# Candida albicans GLT1, glutamate synthase (NADH) [A0A1D8PDU9]

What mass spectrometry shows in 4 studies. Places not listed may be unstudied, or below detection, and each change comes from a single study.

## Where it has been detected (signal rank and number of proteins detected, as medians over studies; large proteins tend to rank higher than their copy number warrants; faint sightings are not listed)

  cultured cells; rank 430 of 3600 (3 studies, 200 to 1000)
  bone marrow-derived macrophages (Mus musculus with Candida albicans); rank 930 of 9300 (1 study)

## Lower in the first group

  Lee medium vs YNB minimal medium [Candida albicans SC5314 cells]: 3.1-fold (n=4)